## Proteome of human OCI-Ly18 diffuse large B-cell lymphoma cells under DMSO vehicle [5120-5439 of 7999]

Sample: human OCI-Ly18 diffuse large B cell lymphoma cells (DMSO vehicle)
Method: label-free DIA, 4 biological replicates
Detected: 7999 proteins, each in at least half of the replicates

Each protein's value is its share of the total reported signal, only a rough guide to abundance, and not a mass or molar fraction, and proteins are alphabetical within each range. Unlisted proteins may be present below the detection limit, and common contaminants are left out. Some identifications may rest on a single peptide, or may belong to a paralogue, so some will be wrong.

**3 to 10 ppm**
ABCB1 (ATP-dependent translocase ABCB1)
ABCD4 (Lysosomal cobalamin transporter ABCD4)
ACOT9 (Acyl-coenzyme A thioesterase 9, mitochondrial)
ACP6 (Lysophosphatidic acid phosphatase type 6)
ACTMAP (Actin maturation protease)
ADAT2 (tRNA-specific adenosine deaminase 2)
ADGRL2 (Adhesion G protein-coupled receptor L2)
ADNP2 (Activity-dependent neuroprotector homeobox protein 2)
AFF4 (AF4/FMR2 family member 4)
AKT1S1 (Proline-rich AKT1 substrate 1)
ALDH2/ALDH1A1 (Aldehyde dehydrogenase, mitochondrial)
ALKBH7 (Alpha-ketoglutarate-dependent dioxygenase alkB homolog 7, mitochondrial)
AMDHD2 (N-acetylglucosamine-6-phosphate deacetylase)
ANKMY2 (Ankyrin repeat and MYND domain-containing protein 2)
ANLN (Anillin)
APAF1 (Apoptotic protease-activating factor 1)
ARB2A (Cotranscriptional regulator ARB2A)
ARHGAP19 (Rho GTPase-activating protein 19)
ARRDC1 (Arrestin domain-containing protein 1)
ASPH (Aspartyl/asparaginyl beta-hydroxylase)
ASPM (Abnormal spindle-like microcephaly-associated protein)
ATF7IP (Activating transcription factor 7-interacting protein 1)
ATG13 (Autophagy-related protein 13)
ATG4B (Cysteine protease ATG4B)
ATP1B1 (Sodium/potassium-transporting ATPase subunit beta-1)
ATP6AP2 (Renin receptor)
ATP6V0A1 (V-type proton ATPase 116 kDa subunit a 1)
AURKAIP1 (Small ribosomal subunit protein mS38)
B4GALT5 (Beta-1,4-galactosyltransferase 5)
BAK1 (Bcl-2 homologous antagonist/killer)
BCAS3 (BCAS3 microtubule associated cell migration factor)
BLOC1S6 (Biogenesis of lysosome-related organelles complex 1 subunit 6)
BRD1 (Bromodomain-containing protein 1)
BTN3A3/BTN3A2 (Butyrophilin subfamily 3 member A3)
C19orf47 (Uncharacterized protein C19orf47)
CA8 (Carbonic anhydrase-related protein)
CACTIN (Splicing factor Cactin)
CACUL1 (CDK2-associated and cullin domain-containing protein 1)
CAMLG (Guided entry of tail-anchored proteins factor CAMLG)
CAND2 (Cullin-associated NEDD8-dissociated protein 2)
CBX4 (E3 SUMO-protein ligase CBX4)
CDC26 (Anaphase-promoting complex subunit CDC26)
CENPA (Histone H3-like centromeric protein A)
CENPS (Centromere protein S)
CEP250 (Centrosome-associated protein CEP250)
CEP85 (Centrosomal protein of 85 kDa)
CERT1 (Ceramide transfer protein)
CETN3 (Centrin-3)
CGN (Cingulin)
CHL1 (Neural cell adhesion molecule L1-like protein)
CLEC16A (Protein CLEC16A)
CNOT4 (CCR4-NOT transcription complex subunit 4)
COA1 (Cytochrome c oxidase assembly factor 1 homolog)
CRACR2A (EF-hand calcium-binding domain-containing protein 4B)
CRCP (DNA-directed RNA polymerase III subunit RPC9)
CTNNA1 (Catenin alpha-1)
CTSB (Cathepsin B)
CUEDC2 (CUE domain-containing protein 2)
CXADR (Coxsackievirus and adenovirus receptor)
DAPP1 (Dual adapter for phosphotyrosine and 3-phosphotyrosine and 3-phosphoinositide)
DENND1C (DENN domain-containing protein 1C)
DMXL1 (DmX-like protein 1)
DOCK9 (Dedicator of cytokinesis protein 9)
DPM3 (Dolichol-phosphate mannosyltransferase subunit 3)
DTL (Denticleless protein homolog)
E4F1 (Transcription factor E4F1)
EEPD1 (Endonuclease/exonuclease/phosphatase family domain-containing protein 1)
EIF2AK4 (eIF-2-alpha kinase GCN2)
ELAPOR1 (Endosome/lysosome-associated apoptosis and autophagy regulator 1)
ELL3 (RNA polymerase II elongation factor ELL3)
ENPP4 (Bis(5'-adenosyl)-triphosphatase ENPP4)
EPDR1 (Mammalian ependymin-related protein 1)
ERLEC1 (Endoplasmic reticulum lectin 1)
ESCO1 (N-acetyltransferase ESCO1)
FAHD1 (Oxaloacetate tautomerase FAHD1, mitochondrial)
FAM168A (Protein FAM168A)
FBXO30 (F-box only protein 30)
FBXO7 (F-box only protein 7)
FBXO9 (F-box only protein 9)
FCHSD2 (F-BAR and double SH3 domains protein 2)
FDX2 (Ferredoxin-2, mitochondrial)
FSD1L (FSD1-like protein)
FYN (Tyrosine-protein kinase Fyn)
GAN (Gigaxonin)
GATD1 (Glutamine amidotransferase-like class 1 domain-containing protein 1)
GIGYF1 (GRB10-interacting GYF protein 1)
GLB1 (Beta-galactosidase)
GLYCTK (Glycerate kinase)
GMEB2 (Glucocorticoid modulatory element-binding protein 2)
GNAO1 (Guanine nucleotide-binding protein G(o) subunit alpha)
GNB4 (Guanine nucleotide-binding protein subunit beta-4)
GOLGA4 (Golgin subfamily A member 4)
GOLGA5 (Golgin subfamily A member 5)
GPR107 (Protein GPR107)
GPR89A/GPR89B (Golgi pH regulator A)
GTF2H4 (General transcription factor IIH subunit 4)
GTPBP2 (GTP-binding protein 2)
GZF1 (GDNF-inducible zinc finger protein 1)
HDDC3 (Guanosine-3',5'-bis(diphosphate) 3'-pyrophosphohydrolase MESH1)
HECTD1 (E3 ubiquitin-protein ligase HECTD1)
HERC1 (Probable E3 ubiquitin-protein ligase HERC1)
HEXD (Hexosaminidase D)
HIKESHI (Protein Hikeshi)
HLTF (Helicase-like transcription factor)
HNRNPLL (Heterogeneous nuclear ribonucleoprotein L-like)
HRAS (GTPase HRas)
HTRA2 (Serine protease HTRA2, mitochondrial)
ICE2 (Little elongation complex subunit 2)
IFT122 (Intraflagellar transport protein 122 homolog)
IL17RA (Interleukin-17 receptor A)
ING4 (Inhibitor of growth protein 4)
INO80 (Chromatin-remodeling ATPase INO80)
INPP5K (Inositol polyphosphate 5-phosphatase K)
IPO13 (Importin-13)
ISCU (Iron-sulfur cluster assembly enzyme ISCU)
ITGB1BP1 (Integrin beta-1-binding protein 1)
ITPR3 (Inositol 1,4,5-trisphosphate-gated calcium channel ITPR3)
JUND/JUNB/JUN (Transcription factor JunD)
KANK2 (KN motif and ankyrin repeat domain-containing protein 2)
KAT5 (Histone acetyltransferase KAT5)
KATNA1/KATNAL1 (Katanin p60 ATPase-containing subunit A1)
KCNQ5 (Potassium voltage-gated channel subfamily KQT member 5)
KDELR1/KDELR2 (ER lumen protein-retaining receptor 1)
KIF18B (Kinesin-like protein KIF18B)
KIF5C (Kinesin heavy chain isoform 5C)
KLHL11 (Kelch-like protein 11)
L3MBTL3 (Lethal(3)malignant brain tumor-like protein 3)
LGALS8 (Galectin-8)
LGR4 (Leucine-rich repeat-containing G-protein coupled receptor 4)
LMBRD1 (Lysosomal cobalamin transport escort protein LMBD1)
LMTK2 (Serine/threonine-protein kinase LMTK2)
LRP10 (Low-density lipoprotein receptor-related protein 10)
LRRC14 (Leucine-rich repeat-containing protein 14)
LRRC42 (Leucine-rich repeat-containing protein 42)
LYSMD2 (LysM and putative peptidoglycan-binding domain-containing protein 2)
MAF1 (Repressor of RNA polymerase III transcription MAF1 homolog)
MANEA (Glycoprotein endo-alpha-1,2-mannosidase)
MCM9 (DNA helicase MCM9)
MEA1 (Male-enhanced antigen 1)
MED11 (Mediator of RNA polymerase II transcription subunit 11)
MED24 (Mediator of RNA polymerase II transcription subunit 24)
METTL18 (Histidine protein methyltransferase 1 homolog)
MFSD1 (Lysosomal dipeptide transporter MFSD1)
MIER3 (Mesoderm induction early response protein 3)
MINPP1 (Multiple inositol polyphosphate phosphatase 1)
MMS22L (Protein MMS22-like)
MNAT1 (CDK-activating kinase assembly factor MAT1)
MNT (Max-binding protein MNT)
MPLKIP (M-phase-specific PLK1-interacting protein)
MT-ATP8 (ATP synthase F(0) complex subunit 8)
MT-ND2 (NADH-ubiquinone oxidoreductase chain 2)
MTCL2 (Microtubule cross-linking factor 2)
MTMR2 (Phosphatidylinositol-3,5-bisphosphate 3-phosphatase MTMR2)
MTMR9 (Myotubularin-related protein 9)
MX2 (Interferon-induced GTP-binding protein Mx2)
MYBL2 (Myb-related protein B)
N4BP1 (NEDD4-binding protein 1)
NAA16 (N-alpha-acetyltransferase 16, NatA auxiliary subunit)
NAA35 (N-alpha-acetyltransferase 35, NatC auxiliary subunit)
NAB2 (NGFI-A-binding protein 2)
NACA4P (Putative nascent polypeptide-associated complex subunit alpha-like protein)
NAP1L5 (Nucleosome assembly protein 1-like 5)
NAPRT (Nicotinate phosphoribosyltransferase)
NAT14 (Probable N-acetyltransferase 14)
NCEH1 (Neutral cholesterol ester hydrolase 1)
NCKAP1 (Nck-associated protein 1)
NDUFB8 (NADH dehydrogenase [ubiquinone] 1 beta subcomplex subunit 8, mitochondrial)
NEK7 (Serine/threonine-protein kinase Nek7)
NENF (Neudesin)
NFKB2 (Nuclear factor NF-kappa-B p100 subunit)
NFKBIA (NF-kappa-B inhibitor alpha)
NFYA (Nuclear transcription factor Y subunit alpha)
NIBAN1 (Protein Niban 1)
NLRP1 (NACHT, LRR and PYD domains-containing protein 1)
NPEPL1 (Probable aminopeptidase NPEPL1)
NRM (Nurim)
NSL1 (Kinetochore-associated protein NSL1 homolog)
NT5DC2 (5'-nucleotidase domain-containing protein 2)
NUBPL (Iron-sulfur cluster transfer protein NUBPL)
ODR4 (Protein odr-4 homolog)
OGFRL1 (Opioid growth factor receptor-like protein 1)
OIP5 (Protein Mis18-beta)
OSTC (Oligosaccharyltransferase complex subunit OSTC)
OTUD5 (OTU domain-containing protein 5)
PAK4 (Serine/threonine-protein kinase PAK 4)
PARL (Presenilin-associated rhomboid-like protein, mitochondrial)
PARP4 (Protein mono-ADP-ribosyltransferase PARP4)
PCDHGC3 (Protocadherin gamma-C3)
PDE6D (Retinal rod rhodopsin-sensitive cGMP 3',5'-cyclic phosphodiesterase subunit delta)
PDPK1 (3-phosphoinositide-dependent protein kinase 1)
PEX1 (Peroxisomal ATPase PEX1)
PEX12 (Peroxisome assembly protein 12)
PEX26 (Peroxisome assembly protein 26)
PFDN4 (Prefoldin subunit 4)
PHF12 (PHD finger protein 12)
PHKG2 (Phosphorylase b kinase gamma catalytic chain, liver/testis isoform)
PI4K2B (Phosphatidylinositol 4-kinase type 2-beta)
PISD (Phosphatidylserine decarboxylase proenzyme, mitochondrial)
PLA2G6 (85/88 kDa calcium-independent phospholipase A2)
PLOD1 (Procollagen-lysine,2-oxoglutarate 5-dioxygenase 1)
PLOD3 (Multifunctional procollagen lysine hydroxylase and glycosyltransferase LH3)
PLSCR1 (Phospholipid scramblase 1)
PNPLA6 (Patatin-like phospholipase domain-containing protein 6)
POLG2 (DNA polymerase subunit gamma-2)
POLR3D (DNA-directed RNA polymerase III subunit RPC4)
POLR3F (DNA-directed RNA polymerase III subunit RPC6)
PPFIBP2 (Liprin-beta-2)
PRC1 (Protein regulator of cytokinesis 1)
PRMT7 (Protein arginine N-methyltransferase 7)
PRMT9 (Protein arginine N-methyltransferase 9)
PRPF18 (Pre-mRNA-splicing factor 18)
PRR11 (Proline-rich protein 11)
PTCD1 (Pentatricopeptide repeat-containing protein 1, mitochondrial)
PTDSS2 (Phosphatidylserine synthase 2)
PTEN (Phosphatidylinositol 3,4,5-trisphosphate 3-phosphatase and dual-specificity protein phosphatase PTEN)
PTPRF/PTPRD (Receptor-type tyrosine-protein phosphatase F)
QPCTL (Glutaminyl-peptide cyclotransferase-like protein)
RAB30 (Ras-related protein Rab-30)
RAPGEF6 (Rap guanine nucleotide exchange factor 6)
RARS2 (Probable arginine--tRNA ligase, mitochondrial)
RAVER2 (Ribonucleoprotein PTB-binding 2)
RBL1 (Retinoblastoma-like protein 1)
RBM15B (Putative RNA-binding protein 15B)
REEP4 (Receptor expression-enhancing protein 4)
RELB (Transcription factor RelB)
RERE (Arginine-glutamic acid dipeptide repeats protein)
RGP1 (RAB6A-GEF complex partner protein 2)
RIGI (Antiviral innate immune response receptor RIG-I)
RMDN3 (Regulator of microtubule dynamics protein 3)
RMI1 (RecQ-mediated genome instability protein 1)
RNASEH1 (Ribonuclease H1)
RNF185 (E3 ubiquitin-protein ligase RNF185)
RSRC1 (Serine/Arginine-related protein 53)
SCLY (Selenocysteine lyase)
SDC1 (Syndecan-1)
SDHC (Succinate dehydrogenase cytochrome b560 subunit, mitochondrial)
SELENOK (Selenoprotein K)
SELENOS (Selenoprotein S)
SFXN5 (Sideroflexin-5)
SGPP1 (Sphingosine-1-phosphate phosphatase 1)
SH3BP1 (SH3 domain-binding protein 1)
SHROOM4 (Protein Shroom4)
SLC25A32 (Solute carrier family 25 member 32)
SLC30A5 (Proton-coupled zinc antiporter SLC30A5)
SLC31A1 (High affinity copper uptake protein 1)
SLC37A4 (Glucose-6-phosphate exchanger SLC37A4)
SLC7A6OS (Probable RNA polymerase II nuclear localization protein SLC7A6OS)
SMAD3 (Mothers against decapentaplegic homolog 3)
SMURF1 (E3 ubiquitin-protein ligase SMURF1)
SNAPIN (SNARE-associated protein Snapin)
SNX18 (Sorting nexin-18)
SPART (Spartin)
SPDL1 (Protein Spindly)
SPICE1 (Spindle and centriole-associated protein 1)
SPTY2D1 (Protein SPT2 homolog)
STEAP3 (Metalloreductase STEAP3)
STK3 (Serine/threonine-protein kinase 3)
STRADA (STE20-related kinase adapter protein alpha)
SULT1A2 (Sulfotransferase 1A2)
SYNJ2 (Synaptojanin-2)
SYS1 (Protein SYS1 homolog)
SZT2 (KICSTOR complex protein SZT2)
TAF12 (Transcription initiation factor TFIID subunit 12)
TAOK1 (Serine/threonine-protein kinase TAO1)
TAOK2 (Serine/threonine-protein kinase TAO2)
TARBP1 (tRNA (guanosine(18)-2'-O)-methyltransferase TARBP1)
TARBP2 (RISC-loading complex subunit TARBP2)
TASOR2 (Protein TASOR 2)
TAX1BP3 (Tax1-binding protein 3)
TBC1D7 (TBC1 domain family member 7)
TCF12 (Transcription factor 12)
TEAD4/TEAD1/TEAD3/… (Transcriptional enhancer factor TEF-3)
TGOLN2 (Trans-Golgi network integral membrane protein 2)
THAP11 (THAP domain-containing protein 11)
THEMIS2 (Protein THEMIS2)
TIMM8B (Mitochondrial import inner membrane translocase subunit Tim8 B)
TLK1 (Serine/threonine-protein kinase tousled-like 1)
TMEM160 (Transmembrane protein 160)
TNRC6B (Trinucleotide repeat-containing gene 6B protein)
TOR1B (Torsin-1B)
TPGS2 (Tubulin polyglutamylase complex subunit 2)
TRADD (Tumor necrosis factor receptor type 1-associated DEATH domain protein)
TRAPPC9 (Trafficking protein particle complex subunit 9)
TRIP11 (Thyroid receptor-interacting protein 11)
TSEN34 (tRNA-splicing endonuclease subunit Sen34)
TSEN54 (tRNA-splicing endonuclease subunit Sen54)
TTF1 (Transcription termination factor 1)
TUBD1 (Tubulin delta chain)
TUBE1 (Tubulin epsilon chain)
TUBGCP5 (Gamma-tubulin complex component 5)
UBIAD1 (UbiA prenyltransferase domain-containing protein 1)
UCK1 (Uridine-cytidine kinase 1)
UGT8 (2-hydroxyacylsphingosine 1-beta-galactosyltransferase)
UPF3A (Regulator of nonsense transcripts 3A)
VAMP4 (Vesicle-associated membrane protein 4)
VIPAS39 (Spermatogenesis-defective protein 39 homolog)
VMA21 (Vacuolar ATPase assembly integral membrane protein VMA21)
VPS13D (Intermembrane lipid transfer protein VPS13D)
WDFY1 (WD repeat and FYVE domain-containing protein 1)
WDR41 (WD repeat-containing protein 41)
WDR44 (WD repeat-containing protein 44)
WDR59 (GATOR2 complex protein WDR59)
WDSUB1 (WD repeat, SAM and U-box domain-containing protein 1)
WIPI2 (WD repeat domain phosphoinositide-interacting protein 2)
WWOX (WW domain-containing oxidoreductase)
XIAP (E3 ubiquitin-protein ligase XIAP)
YIPF3 (Protein YIPF3)
ZCCHC10 (Zinc finger CCHC domain-containing protein 10)
ZCCHC7 (Zinc finger CCHC domain-containing protein 7)
ZDHHC17 (Palmitoyltransferase ZDHHC17)
ZFPL1 (Zinc finger protein-like 1)
ZNF101 (Zinc finger protein 101)
ZNF12 (Zinc finger protein 12)
ZNF146 (Zinc finger protein OZF)
ZNF318 (Zinc finger protein 318)
ZNF564 (Zinc finger protein 564)
ZNF579 (Zinc finger protein 579)
ZNF672 (Zinc finger protein 672)
ZNG1A/ZNG1B (Zinc-regulated GTPase metalloprotein activator 1A)
ZNHIT1 (Zinc finger HIT domain-containing protein 1)